**Homo sapiens MTCL1 Microtubule cross-linking factor 1 (entries 1 to 225 of 451)**

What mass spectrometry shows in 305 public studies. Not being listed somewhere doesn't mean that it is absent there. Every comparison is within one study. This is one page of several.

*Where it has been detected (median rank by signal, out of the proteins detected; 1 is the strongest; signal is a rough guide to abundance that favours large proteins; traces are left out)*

colon cancer cells [#400 of 6100 (1 study)]
foreskin fibroblasts [#490 of 7200 (1 study)]
renal proximal tubular epithelial cells [#780 of 7500 (1 study)]
fibroblasts (Homo sapiens with Murine respirovirus) [#770 of 7300 (1 study)]
renal proximal tubular epithelial cells (Homo sapiens with BK polyomavirus) [#790 of 7500 (1 study)]
ovarian clear cell carcinoma cells [#760 of 6100 (1 study)]
BT40 cells [#690 of 4600 (1 study)]
kidney tubular epithelial cells [#1000 of 9200 (1 study)]
A549-hACE2 cells (Homo sapiens with Severe acute respiratory syndrome coronavirus 2) [#900 of 6700 (1 study)]
OCI-Ly1 cells [#1000 of 7900 (1 study)]
JJN-3 cells [#1100 of 8400 (1 study)]
A549-hACE2 cells [#960 of 6700 (1 study)]
SCC61 cells [#710 of 3300 (1 study)]
D283 Med cells [#1300 of 9600 (1 study)]
IMR-32 cells [#790 of 3200 (1 study)]
TIG-3 cells [#1200 of 6700 (1 study)]
mesenchymal stem cells [#1300 of 6900 (2 studies, 1200 to 1300)]
OVCAR-8 cells [#1300 of 6300 (2 studies, 800 to 1700)]
fibroblasts [#1300 of 7000 (2 studies, 770 to 1900)]
A549-ACE2 cells (Homo sapiens with Severe acute respiratory syndrome coronavirus 2) [#1200 of 5700 (3 studies, 960 to 2400)]
A549 cells (Homo sapiens with Simian adenovirus Y25 with Severe acute respiratory syndrome coronavirus 2) [#1300 of 6400 (1 study)]
embryoid bodies [#1400 of 7200 (1 study)]
mesangial cells [#1400 of 6800 (1 study)]
A549-ACE2 cells (Homo sapiens with Severe acute respiratory syndrome-related coronavirus) [#1300 of 5700 (1 study)]
1BR3-hTERT cells [#1500 of 7400 (1 study)]
A549-ACE2 cells [#1300 of 5700 (3 studies, 1000 to 2500)]
A-498 cells [#1500 of 7400 (1 study)]
JSQ-3 cells [#1100 of 3300 (1 study)]
1321N1 cells [#2000 of 11000 (1 study)]
urothelial cells [#1700 of 7500 (1 study)]
urothelial cells (Homo sapiens with BK polyomavirus) [#1700 of 7500 (1 study)]
MRC-5 cells (Homo sapiens with Simian adenovirus Y25 with Severe acute respiratory syndrome coronavirus 2) [#1600 of 5900 (1 study)]
MRC-5 cells [#1600 of 5900 (1 study)]
HFFF-TERT fibroblasts [#1800 of 6900 (2 studies, 1200 to 2500)]
NBL-S cells [#1400 of 3900 (1 study)]
ARPE-19 cells [#2000 of 8300 (1 study)]
NLF cells [#1300 of 3600 (1 study)]
luminal progenitor cells [#1700 of 5800 (1 study)]
Panc-1 cells [#1900 of 6800 (4 studies, 1400 to 2300)]
LP-1 cells [#2000 of 8100 (1 study)]
osteoblasts [#1900 of 7100 (1 study)]
A549 cells (Homo sapiens with Severe acute respiratory syndrome coronavirus 2) [#1800 of 6000 (2 studies, 1500 to 2000)]
stem cell-derived cerebral organoids [#1700 of 5600 (1 study)]
HFFF2 cells [#1900 of 6700 (1 study)]
MFM223 and MDA-MB-231 cells [#2000 of 6900 (1 study)]
HFFF-TERT fibroblasts (Homo sapiens with Vaccinia virus) [#2000 of 6900 (2 studies, 1300 to 2700)]
giant cell tumor of bone cells [#2000 of 7000 (1 study)]
HT-1080 cells [#2300 of 8500 (2 studies, 1500 to 3000)]
SKOV3-IP1 cells [#2000 of 6300 (1 study)]
glioblastoma stem cells [#1400 of 2900 (2 studies, 930 to 1800)]
hTERT RPE-1 cells [#2300 of 7800 (2 studies, 1100 to 3500)]
bronchial epithelial cells (Homo sapiens with Severe acute respiratory syndrome-related coronavirus) [#1900 of 5400 (1 study)]
iPSC-derived astrocytes (Homo sapiens with JC polyomavirus) [#2300 of 7600 (1 study)]
Purkinje cells [#1600 of 3400 (1 study)]
GAMG cells [#2300 of 7000 (2 studies, 1900 to 2700)]
MIA PaCa-2 cells [#2200 of 6100 (5 studies, 430 to 3300)]
iPSC-derived myoblasts [#2100 of 5700 (1 study)]
osteosarcoma cells [#2400 of 7100 (1 study)]
SK-MEL-28 cells [#3000 of 11000 (1 study)]
A549 cells (Homo sapiens with Influenza A virus) [#2400 of 7100 (4 studies, 1600 to 3600)]
Hs 578T cells [#2200 of 5600 (2 studies, 1600 to 2800)]
thyroid [#1300 of 1900 (1 study)]
skin fibroblasts [#2100 of 4900 (4 studies, 1800 to 3000)]
heart [#1300 of 2000 (1 study)]
SQ20B cells [#1700 of 3200 (1 study)]
MDA-MB-468 cells [#2900 of 8800 (2 studies, 1800 to 3900)]
pancreatic cancer cells [#2600 of 7000 (2 studies, 1200 to 3900)]
A549 cells (Homo sapiens with Influenza B virus) [#2200 of 5300 (1 study)]
RKO cells [#2600 of 7000 (5 studies, 490 to 3200)]
LS180 cells [#3200 of 11000 (1 study)]
Calu-3 cells (Homo sapiens with Severe acute respiratory syndrome coronavirus 2) [#2700 of 7400 (4 studies, 2200 to 3400)]
A549 cells [#2600 of 6500 (21 studies, middle half 1700 to 3600)]
T24 cells [#2400 of 5700 (3 studies, 980 to 4000)]
bone marrow mesenchymal stem cells [#2700 of 7100 (1 study)]
U251 cells [#2400 of 5400 (3 studies, 1400 to 3500)]
EA.hy926 cells [#2800 of 7900 (2 studies, 1600 to 4100)]
proximal tubular epithelial cells [#2600 of 6400 (1 study)]
prefrontal cortex [#3000 of 8500 (1 study)]
Panc 10.05 cells [#2400 of 5500 (1 study)]
SK-OV-3 cells [#2200 of 4400 (2 studies, 1900 to 2500)]
pluripotent stem cell-derived neurons [#2100 of 4100 (1 study)]
head and neck squamous cell carcinoma tumor [#3200 of 9200 (1 study)]
OPM-2 cells [#3000 of 8100 (1 study)]
HFFF-TERT fibroblasts (Homo sapiens with Human betaherpesvirus 5) [#2800 of 7000 (2 studies, 1100 to 4600)]
HFFF-TERT fibroblasts (Homo sapiens with human cytomegalovirus) [#2600 of 5800 (1 study)]
embryonic stem cells [#3300 of 9300 (2 studies, 2600 to 4000)]
metastatic pancreatic ductal adenocarcinoma tumor [#2900 of 7000 (1 study)]
Caco-2 cells [#2900 of 7100 (2 studies, 1400 to 4400)]
BJ-5ta cells [#2800 of 6400 (1 study)]
PSN1 cells [#3300 of 8900 (1 study)]
parietal cortex [#2100 of 3700 (1 study)]
bronchial epithelial cells (Homo sapiens with Severe acute respiratory syndrome coronavirus 2) [#2600 of 5400 (1 study)]
SU.86.86 cells [#3200 of 7900 (1 study)]
SNU-387 cells [#2800 of 6300 (2 studies, 1700 to 4000)]
iPSC-derived retinal pigment epithelium [#3100 of 7600 (1 study)]
SK-MEL-239 cells [#2500 of 4700 (1 study)]
cancer-associated fibroblasts [#3000 of 6700 (2 studies, 2600 to 3400)]
iPSC-derived midbrain progenitor cells [#3000 of 6700 (1 study)]
H4 neuroglioma cells [#2200 of 3500 (1 study)]
Huh7 cells [#3300 of 8000 (4 studies, 2500 to 4400)]
induced pluripotent stem cells [#3200 of 7800 (9 studies, middle half 2700 to 3500)]
LM2 cells [#3200 of 7400 (1 study)]
MDA-MB-231 cells [#3000 of 6400 (12 studies, middle half 1600 to 4300)]
LX-2 cells [#3200 of 7300 (2 studies, 2800 to 3500)]
bladder cancer cell lines [#2600 of 4900 (1 study)]
SW1990 cells [#3100 of 7000 (1 study)]
dermal fibroblasts [#2800 of 5800 (5 studies, 1900 to 3900)]
H1299 cells [#3200 of 7500 (2 studies, 2200 to 4300)]
DU145 cells [#3000 of 6200 (2 studies, 2000 to 3900)]
valve interstitial cells [#3300 of 7600 (1 study)]
fibroblasts (Homo sapiens with Human betaherpesvirus 5) [#3100 of 6900 (1 study)]
SNU-423 cells [#3100 of 6600 (1 study)]
dental pulp stem cells [#2500 of 4400 (1 study)]
KGN cells [#2500 of 4100 (1 study)]
NCI-H929 cells [#3600 of 8500 (1 study)]
MM.1S cells [#3200 of 6900 (4 studies, 2000 to 4700)]
KM12 cells [#2600 of 4300 (1 study)]
myoblasts (Homo sapiens with Zika virus) [#2300 of 3300 (1 study)]
Calu-3 cells [#3400 of 7400 (2 studies, 3100 to 3700)]
Hep3B2.1-7 cells [#3300 of 6600 (1 study)]
DKFZ-BT40 cells [#3100 of 5600 (1 study)]
VL-17A cells [#3200 of 6100 (1 study)]
SW480 and SW620 cells [#2500 of 3700 (1 study)]
induced hepatocytes [#3100 of 5900 (1 study)]
NALM-6 cells [#3700 of 8100 (1 study)]
SW620 cells [#3500 of 7300 (2 studies, 2700 to 4400)]
PC-3 cells [#3400 of 6900 (7 studies, 2000 to 5100)]
KBM-7 cells [#3600 of 7500 (1 study)]
143B cells [#2800 of 4500 (1 study)]
hCMEC/D3 cells [#3100 of 5500 (2 studies, 1100 to 5100)]
bronchial epithelial cells [#3100 of 5500 (1 study)]
KM12L4a cells [#3200 of 5600 (1 study)]
HFF-1 cells [#3600 of 7200 (2 studies, 3100 to 4200)]
retinal pigment epithelium [#3700 of 7100 (1 study)]
CD34+ hematopoietic stem/progenitor cells [#3600 of 7000 (1 study)]
SUM159PT cells [#3700 of 7200 (1 study)]
induced neurons [#3900 of 7600 (3 studies, 3500 to 5300)]
glioblastoma cells [#4100 of 8700 (2 studies, 1600 to 6700)]
U2OS cells [#4000 of 8000 (3 studies, 3800 to 6500)]
K562 cells [#4000 of 8200 (2 studies, 3100 to 5000)]
2-cell embryo [#3500 of 6100 (1 study)]
AC16 cells (Homo sapiens with Severe acute respiratory syndrome coronavirus 2) [#3000 of 4400 (1 study)]
HUVEC [#3600 of 6500 (3 studies, 3300 to 4400)]
coronary artery endothelial cells [#3100 of 4800 (1 study)]
BLM cells [#4000 of 7700 (1 study)]
BT-549 cells [#3900 of 7200 (2 studies, 3500 to 4200)]
HCT116 cells [#4000 of 7600 (10 studies, middle half 3600 to 4400)]
RCC4 cells [#3600 of 6300 (1 study)]
SH-SY5Y cells [#4100 of 8000 (8 studies, middle half 2400 to 4900)]
Caco-2 cells (Homo sapiens with Severe acute respiratory syndrome coronavirus 2) [#3600 of 6300 (2 studies, 2800 to 4500)]
iPSC-derived cardiac cells [#3800 of 6800 (1 study)]
CaOV3 cells [#3300 of 5000 (1 study)]
RC-K8 cells [#4100 of 7800 (1 study)]
colon organoids [#4000 of 7500 (1 study)]
NIH:OVCAR-3 cells [#3300 of 4900 (1 study)]
Merkel cell carcinoma xenograft tumor (Homo sapiens with Mus musculus) [#4800 of 11000 (1 study)]
MD55A3 cells [#4100 of 7700 (1 study)]
A431 cells [#4200 of 7900 (1 study)]
THP-1 cells (Homo sapiens with Semliki Forest virus) [#3300 of 4900 (1 study)]
A549 cells (Homo sapiens with Human adenovirus C serotype 5) [#3500 of 5600 (1 study)]
HFF-1 cells (Homo sapiens with Human betaherpesvirus 5) [#3400 of 5100 (1 study)]
HEK293 cells [#4300 of 8200 (7 studies, 1200 to 4800)]
iPSC-derived neuronal cells [#4100 of 7600 (1 study)]
SaOS-2 cells [#4000 of 7000 (1 study)]
NB1 cells [#4400 of 8300 (2 studies, 2900 to 5800)]
ES-2 cells [#3400 of 4800 (1 study)]
BE(2)-C cells [#4200 of 7400 (1 study)]
germinal vesicle oocytes [#3800 of 6000 (1 study)]
LPS141 cells [#4400 of 8200 (1 study)]
OECM-1 cells [#4000 of 6700 (1 study)]
NCI-H2030 cells [#3500 of 5000 (1 study)]
PEO1 cells [#4000 of 6300 (1 study)]
DKFZ-BT66 cells [#3800 of 5700 (1 study)]
HUVEC-CS cells [#3900 of 5900 (1 study)]
U-87 MG cells [#4500 of 7900 (2 studies, 3500 to 5500)]
iPSC-derived endothelial cells [#4200 of 6700 (1 study)]
blastocyst [#3900 of 5800 (1 study)]
SK-MEL-147 cells [#4600 of 8000 (1 study)]
patient-derived tumoroids [#4200 of 6600 (1 study)]
KM12SM cells [#4300 of 6700 (1 study)]
NCI-H1975 cells [#4700 of 7900 (1 study)]
OVCAR-3 cells [#4500 of 7300 (1 study)]
iPSC-derived astrocytes [#4400 of 6900 (3 studies, 3400 to 4600)]
HEK293T cells [#4100 of 6000 (4 studies, 1600 to 5200)]
SEM cells [#4800 of 8100 (1 study)]
HCCLM3 cells [#4100 of 5800 (1 study)]
colorectal cancer organoids [#4300 of 6400 (1 study)]
cholangiocytes [#4600 of 7500 (1 study)]
white matter [#4400 of 6900 (1 study)]
Flp-In T-REx 293 cells [#4900 of 8300 (1 study)]
SW480 cells [#4700 of 7400 (2 studies, 4500 to 5000)]
KYSE-270 cells [#5000 of 8300 (1 study)]
HepG2 cells [#5000 of 8200 (3 studies, 240 to 5700)]
SNU-C5 cells (Homo sapiens with Escherichia coli) [#5300 of 9100 (1 study)]
SNU-C5 cells [#4900 of 8000 (1 study)]
HFFF2 cells (Homo sapiens with Human betaherpesvirus 5) [#4600 of 6800 (1 study)]
KCNR cells [#5200 of 8700 (1 study)]
MAST109 cells [#5200 of 8700 (1 study)]
KM12C cells [#4600 of 6800 (1 study)]
Jurkat cells [#5000 of 8100 (4 studies, 1800 to 6300)]
fibroblasts (Homo sapiens with human cytomegalovirus) [#4600 of 6600 (1 study)]
DLD-1 cells [#5500 of 9300 (2 studies, 5400 to 5600)]
HMC3 cells [#5200 of 8200 (1 study)]
kidney endothelial cells [#5400 of 8500 (1 study)]
iPSC-derived neural cells [#5400 of 8300 (1 study)]
T-REx-293 cells [#5600 of 8900 (1 study)]
Mast97 cells [#5600 of 8700 (1 study)]
lung endothelial cells [#5800 of 8500 (1 study)]
aortic endothelial cells [#5900 of 8600 (1 study)]
blood outgrowth endothelial cells [#5800 of 8300 (1 study)]
iPSC-derived cardiomyocytes [#6800 of 11000 (1 study)]

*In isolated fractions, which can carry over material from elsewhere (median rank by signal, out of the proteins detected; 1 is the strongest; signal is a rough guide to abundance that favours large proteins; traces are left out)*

fibroblasts, organelles (Homo sapiens with Murine respirovirus) [#560 of 6700 (1 study)]
fibroblasts, organelles [#590 of 6700 (1 study)]
fibroblasts, cytosol [#800 of 6100 (1 study)]
fibroblasts, cytosol (Homo sapiens with Murine respirovirus) [#920 of 5900 (1 study)]
HEK293T cells, REEP5-positive ER membrane vesicles [#800 of 3700 (1 study)]
Huh7 cells, cytoplasm [#1100 of 5700 (1 study)]
angular gyrus, sarkosyl-insoluble fraction [#930 of 4000 (1 study)]
fibroblasts, nucleus [#1500 of 6600 (1 study)]
fibroblasts, nucleus (Homo sapiens with Murine respirovirus) [#1600 of 6600 (1 study)]
BLaER1 cells, chromatin [#1400 of 4800 (1 study)]

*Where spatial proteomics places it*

nucleus (UniProt gives lateral cell membrane and apical cell membrane) [U2OS cells]
microtubule cytoskeleton [HEK293 cells]
nucleus/chromatin (UniProt gives lateral cell membrane and apical cell membrane) [U2OS cells]
ribosome and other large protein complexes [A549 cells]